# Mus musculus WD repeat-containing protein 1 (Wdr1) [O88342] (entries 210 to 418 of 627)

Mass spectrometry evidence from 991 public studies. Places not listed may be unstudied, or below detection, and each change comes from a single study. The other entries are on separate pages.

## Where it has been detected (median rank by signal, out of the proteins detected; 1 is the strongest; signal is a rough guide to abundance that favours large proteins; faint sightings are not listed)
• gonadal white adipocytes [rank 400 of 7600 (1 study)]
• pancreatic epithelial cells [rank 330 of 5400 (1 study)]
• granulosa cells [rank 260 of 3200 (1 study)]
• left ventricle [rank 310 of 4700 (6 studies, 220 to 520)]
• Pfa1 embryonic fibroblasts [rank 200 of 1900 (1 study)]
• bronchoalveolar lavage fluid [rank 150 of 1100 (3 studies, 130 to 320)]
• striatum [rank 320 of 4700 (11 studies, middle half 240 to 390)]
• femur [rank 290 of 3700 (2 studies, 240 to 330)]
• hepatocellular carcinoma tumor [rank 160 of 1100 (1 study)]
• brainstem [rank 330 of 5000 (2 studies, 280 to 390)]
• retina [rank 260 of 3100 (15 studies, middle half 140 to 350)]
• medial forebrain bundle [rank 180 of 1500 (1 study)]
• colon epithelial cells [rank 330 of 4700 (5 studies, 140 to 740)]
• spinal cord stem cell cultures [rank 340 of 4900 (1 study)]
• AML12 cells [rank 310 of 4100 (3 studies, 150 to 420)]
• brain endothelial cells [rank 270 of 3100 (7 studies, 130 to 500)]
• hippocampal slice culture [rank 210 of 1800 (1 study)]
• pulmonary artery smooth muscle cells [rank 240 of 2200 (1 study)]
• right ventricle [rank 340 of 4800 (4 studies, 270 to 540)]
• neural retina [rank 400 of 6200 (2 studies, 300 to 490)]
• full-grown oocytes [rank 280 of 3200 (2 studies, 180 to 390)]
• flexor digitorum brevis muscle [rank 200 of 1700 (1 study)]
• Purkinje cells [rank 260 of 2600 (1 study)]
• ventral tegmental area [rank 290 of 3200 (1 study)]
• pancreatic beta cells [rank 270 of 2700 (2 studies, 190 to 340)]
• N9 microglia [rank 410 of 6300 (1 study)]
• soleus muscle [rank 300 of 3500 (8 studies, middle half 210 to 350)]
• posterior presomitic mesoderm [rank 440 of 7400 (1 study)]
• subcutaneous adipose tissue [rank 400 of 6200 (2 studies, 320 to 490)]
• pancreatic cancer cells [rank 440 of 7100 (1 study)]
• heart infarct border zone [rank 280 of 2900 (1 study)]
• colon enterocytes [rank 200 of 1500 (1 study)]
• colon tuft cells [rank 150 of 830 (1 study)]
• cortical neurons [rank 370 of 4900 (9 studies, middle half 300 to 520)]
• cardiac endothelial cells [rank 240 of 2100 (1 study)]
• pre-B cells [rank 290 of 3000 (2 studies, 120 to 460)]
• spinal cord [rank 300 of 3300 (6 studies, 220 to 390)]
• mast cells [rank 430 of 6600 (1 study)]
• neuroblastoma tumor [rank 480 of 8200 (2 studies, 460 to 510)]
• anterior presomitic mesoderm [rank 470 of 7500 (1 study)]
• kidney [rank 380 of 4800 (28 studies, middle half 320 to 500)]
• ventral mesencephalon [rank 210 of 1500 (1 study)]
• BV-2 cells [rank 430 of 6000 (5 studies, 390 to 1300)]
• nucleus accumbens [rank 230 of 1700 (4 studies, 200 to 270)]
• skin [rank 290 of 2600 (4 studies, 210 to 420)]
• skeletal muscle [rank 320 of 3200 (16 studies, middle half 260 to 430)]
• colon secretory progenitor cells [rank 190 of 1100 (1 study)]
• carotid artery [rank 98 of 300 (1 study)]
• somites [rank 490 of 7500 (1 study)]
• colon absorptive progenitor cells [rank 230 of 1600 (1 study)]
• ovary [rank 480 of 6900 (2 studies, 180 to 770)]
• gastric epithelial cells [rank 380 of 4400 (1 study)]
• Pfa1 cells [rank 370 of 4100 (1 study)]
• colon crypt stem cells [rank 240 of 1600 (1 study)]
• hepatoma cells [rank 550 of 8600 (1 study)]
• cecal submucosal edema [rank 270 of 2100 (1 study)]
• cortical projection neurons [rank 220 of 1400 (1 study)]
• caudate putamen [rank 230 of 1500 (1 study)]
• olfactory bulb [rank 370 of 3600 (3 studies, 240 to 400)]
• J774A.1 cells (Mus musculus with Mycobacterium smegmatis) [rank 130 of 430 (1 study)]
• cornea [rank 190 of 1000 (2 studies, 160 to 220)]
• RAW264.7 cells [rank 380 of 3800 (6 studies, 200 to 680)]
• Hoxb8 progenitor cells [rank 420 of 4800 (1 study)]
• dentate gyrus granule cell layer [rank 370 of 3700 (1 study)]
• adipose tissue [rank 500 of 6500 (1 study)]
• quadriceps muscle [rank 340 of 3100 (3 studies, 270 to 380)]
• heart left ventricle [rank 310 of 2500 (8 studies, middle half 290 to 340)]
• heart [rank 360 of 3400 (38 studies, middle half 300 to 420)]
• glomerulus [rank 410 of 4200 (5 studies, 180 to 560)]
• liver-recruited macrophages [rank 430 of 4600 (1 study)]
• LLC cells [rank 470 of 5500 (1 study)]
• embryo [rank 470 of 5400 (2 studies, 160 to 770)]
• activated T cells [rank 300 of 2300 (1 study)]
• activated CD4+ T cells [rank 440 of 4600 (2 studies, 300 to 570)]
• preCFU-E bone marrow progenitors [rank 430 of 4400 (1 study)]
• mammary tumor cells [rank 340 of 2800 (2 studies, 270 to 410)]
• hippocampal CA pyramidal cell layer [rank 400 of 3800 (1 study)]
• KPK cells [rank 400 of 3700 (1 study)]
• cerebellum [rank 400 of 3500 (12 studies, middle half 250 to 420)]
• intestinal epithelial cells [rank 580 of 7300 (1 study)]
• frontal cortex [rank 450 of 4200 (3 studies, 400 to 550)]
• cortical GFP-negative cells [rank 440 of 3900 (2 studies, 360 to 520)]
• oocytes and preimplantation embryos [rank 360 of 2600 (1 study)]
• kidney tubules [rank 550 of 6100 (2 studies, 460 to 640)]
• dorsal root ganglion [rank 630 of 7900 (3 studies, 560 to 650)]
• Neuro-2a cells [rank 590 of 6900 (3 studies, 300 to 640)]
• LSK hematopoietic stem and progenitor cells [rank 280 of 1500 (1 study)]
• pancreatic cancer organoids [rank 530 of 5100 (1 study)]
• KP-1 cells [rank 450 of 3600 (1 study)]
• forepaw [rank 440 of 3500 (1 study)]
• colon epithelium (Mus musculus with Citrobacter rodentium) [rank 600 of 6300 (1 study)]
• C2C12 myotubes [rank 470 of 3700 (4 studies, 91 to 780)]
• BMA3.1A7 cells [rank 580 of 5500 (1 study)]
• cardiomyocytes [rank 330 of 1800 (3 studies, 320 to 380)]
• prostate [rank 430 of 3100 (2 studies, 410 to 460)]
• kidney abscess (Mus musculus with Staphylococcus aureus) [rank 360 of 2100 (1 study)]
• embryonic cerebral cortex [rank 630 of 6200 (2 studies, 500 to 770)]
• RIL-175 cells [rank 350 of 1900 (1 study)]
• gonadal white adipose tissue [rank 270 of 1000 (1 study)]
• Y1 cells [rank 480 of 3400 (1 study)]
• lacrimal gland [rank 320 of 1500 (1 study)]
• gastrocnemius muscle [rank 430 of 2700 (7 studies, 200 to 640)]
• sperm [rank 540 of 4200 (3 studies, 460 to 940)]
• bone marrow stromal cells [rank 240 of 800 (1 study)]
• head [rank 640 of 5800 (1 study)]
• cornea (Mus musculus with Homo sapiens) [rank 240 of 830 (1 study)]
• neural stem cells [rank 510 of 3600 (4 studies, 210 to 840)]
• tendon [rank 480 of 3000 (2 studies, 250 to 710)]
• back skin [rank 530 of 3600 (1 study)]
• neocortex [rank 640 of 5100 (1 study)]
• tibialis anterior muscle [rank 390 of 1900 (4 studies, 240 to 730)]
• intestinal dendritic cells [rank 220 of 580 (1 study)]
• hematopoietic stem cells [rank 360 of 1500 (3 studies, 260 to 760)]
• neural progenitor cells [rank 630 of 4600 (2 studies, 220 to 1000)]
• dentate gyrus [rank 570 of 3800 (2 studies, 180 to 960)]
• intestinal smooth muscle [rank 290 of 960 (1 study)]
• Th17 cells [rank 640 of 4600 (2 studies, 170 to 1100)]
• Paneth cells [rank 640 of 4600 (1 study)]
• Paneth cells (Mus musculus with Salmonella enterica) [rank 640 of 4600 (1 study)]
• extensor digitorum longus muscle [rank 550 of 3400 (2 studies, 290 to 820)]
• EpH4 cells [rank 400 of 1800 (1 study)]
• intestinal crypts [rank 590 of 3800 (2 studies, 590 to 600)]
• periodontal ligament [rank 220 of 500 (1 study)]
• embryonic stem cells [rank 700 of 4900 (26 studies, middle half 580 to 940)]
• liver [rank 680 of 4600 (92 studies, middle half 550 to 790)]
• retinal progenitor cells [rank 690 of 4700 (1 study)]
• testis [rank 730 of 5200 (9 studies, middle half 590 to 760)]
• NSC-34 cells [rank 830 of 6300 (1 study)]
• tail tendon [rank 500 of 2300 (1 study)]
• skeletal muscle fibers [rank 430 of 1700 (2 studies, 360 to 500)]
• hematopoietic progenitor cells [rank 880 of 6600 (1 study)]
• brown adipose tissue [rank 680 of 3800 (12 studies, middle half 510 to 770)]
• abscess interface (Mus musculus with Staphylococcus aureus) [rank 530 of 2200 (1 study)]
• hepatocytes [rank 930 of 6600 (3 studies, 440 to 1400)]
• kidney cortex [rank 480 of 1700 (2 studies, 380 to 560)]
• trachea [rank 410 of 1300 (1 study)]
• fetal liver HSPCs [rank 720 of 3800 (1 study)]
• pancreas [rank 1000 of 7000 (3 studies, 930 to 1300)]
• pluripotent stem cells [rank 1000 of 7000 (1 study)]
• Hepa 1-6 cells [rank 950 of 6100 (2 studies, 610 to 1300)]
• lung endothelial cells [rank 370 of 900 (1 study)]
• triceps brachii muscle [rank 550 of 2000 (1 study)]
• pancreatic ductal adenocarcinoma xenograft (Homo sapiens with Mus musculus) [rank 670 of 2800 (1 study)]
• round spermatids [rank 1000 of 6100 (2 studies, 860 to 1100)]
• seminal vesicle [rank 320 of 560 (1 study)]
• MC3T3 cells [rank 290 of 480 (1 study)]
• blood plasma [rank 430 of 1000 (6 studies, 280 to 660)]
• ascites [rank 520 of 1500 (2 studies, 460 to 580)]
• MIN6 cells [rank 1000 of 5600 (2 studies, 460 to 1600)]
• intestinal villus [rank 450 of 1000 (1 study)]
• urine [rank 510 of 1300 (2 studies, 360 to 660)]
• embryonic heart ventricle [rank 320 of 500 (1 study)]
• mini-oocytes [rank 1100 of 6000 (1 study)]
• type II pneumocytes [rank 580 of 1600 (1 study)]
• gastruloids [rank 1000 of 5000 (1 study)]
• primary hepatocytes [rank 1100 of 4900 (2 studies, 610 to 1500)]
• cerebrospinal fluid [rank 690 of 1800 (5 studies, 370 to 770)]
• cerebral microvessels [rank 790 of 2300 (1 study)]
• skeletal muscle endothelial cells [rank 480 of 810 (1 study)]
• intestinal crypt (Paneth cell-enriched) [rank 550 of 1000 (1 study)]
• renal proximal tubule cells [rank 1000 of 2000 (1 study)]
• CGR8 cells [rank 1800 of 6000 (1 study)]
• reticulocytes [rank 1000 of 2000 (1 study)]
• cecal contents (microbial community with Mus musculus) [rank 1200 of 1800 (1 study)]
• mammary xenograft tumor (Homo sapiens with Mus musculus) [rank 3100 of 8100 (1 study)]

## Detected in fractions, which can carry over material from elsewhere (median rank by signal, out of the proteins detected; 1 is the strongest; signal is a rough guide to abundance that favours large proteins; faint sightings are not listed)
• T-cell blasts, T-cell immunological synaptosomes [rank 25 of 3300 (1 study)]
• embryonic fibroblasts, cytoplasm [rank 32 of 2000 (1 study)]
• skeletal muscle, insoluble fraction [rank 37 of 1800 (1 study)]
• bone marrow-derived macrophages, culture medium [rank 32 of 1200 (1 study)]
• hippocampus, cytosol [rank 83 of 7800 (1 study)]
• bone marrow c-Kit+ cells, culture medium [rank 33 of 1000 (1 study)]
• T-cell blasts, exosomes [rank 60 of 3100 (1 study)]
• dermal microvascular endothelial cells, extracellular vesicles [rank 65 of 3300 (1 study)]
• cerebral cortex, cytosol [rank 110 of 8200 (1 study)]
• 4T1 cells, extracellular vesicles [rank 43 of 1100 (1 study)]
• 9091 pancreatic cancer cells, culture medium [rank 70 of 2700 (1 study)]
• bone marrow neutrophils, neutrophil extracellular traps [rank 92 of 4600 (1 study)]
• embryonic fibroblasts, membranes [rank 83 of 3700 (1 study)]
• cytotoxic T cells, culture medium [rank 44 of 1000 (1 study)]
• bone marrow-derived macrophages, extracellular vesicles [rank 40 of 830 (1 study)]
• HCA1 hepatocellular carcinoma cells, extracellular vesicles [rank 38 of 560 (1 study)]
• brain endothelial cells, culture medium [rank 79 of 2000 (1 study)]
• MH-S cells, extracellular vesicles [rank 120 of 4300 (1 study)]
• bone marrow, cytoplasm [rank 160 of 7300 (1 study)]
• brain, synaptoneurosomes [rank 120 of 4300 (1 study)]
• MIN6 cells, culture medium [rank 63 of 1100 (1 study)]
• astrocytes, culture medium [rank 120 of 3400 (1 study)]
• gonadal white adipocytes, culture medium [rank 170 of 6900 (1 study)]
• bone marrow neutrophils, neutrophil extracellular traps (Mus musculus with SFTS virus) [rank 130 of 4200 (1 study)]
• hepatic stellate cells, cytosol [rank 120 of 3100 (1 study)]
• embryonic fibroblasts, culture medium [rank 100 of 2300 (2 studies, 55 to 150)]
• fibroblasts, culture medium [rank 96 of 1900 (2 studies, 62 to 130)]
• cortical cultures, culture medium (Mus musculus with Human alphaherpesvirus 1) [rank 120 of 2600 (1 study)]
• brain microvessels, microvascular fragments [rank 230 of 9100 (1 study)]
• T cells, extracellular vesicles [rank 60 of 620 (1 study)]
• blood serum, chylomicrons [rank 43 of 320 (1 study)]
• Melan-A cells, extracellular vesicles [rank 71 of 830 (1 study)]
• cytotoxic T cells, extracellular vesicles [rank 81 of 1100 (2 studies, 69 to 93)]
• 4T1 cells, big extracellular vesicles [rank 62 of 620 (1 study)]
• hepatocytes, culture medium [rank 97 of 1400 (1 study)]
• cancer-associated fibroblasts, culture medium [rank 160 of 3400 (1 study)]
• hippocampus, soluble fraction [rank 100 of 1500 (1 study)]
• C2C12 cells, cytoplasm [rank 230 of 6900 (1 study)]
• SCLC cells, extracellular vesicles [rank 130 of 2300 (1 study)]
• cerebral cortex, synaptosomes [rank 220 of 6400 (2 studies, 210 to 240)]
• spleen macrophages, culture medium [rank 47 of 280 (1 study)]
• small intestine, extracellular vesicles [rank 85 of 900 (1 study)]
• B16-F1R2 cells, extracellular vesicles [rank 110 of 1500 (1 study)]
• 67NR cells, extracellular vesicles [rank 66 of 510 (1 study)]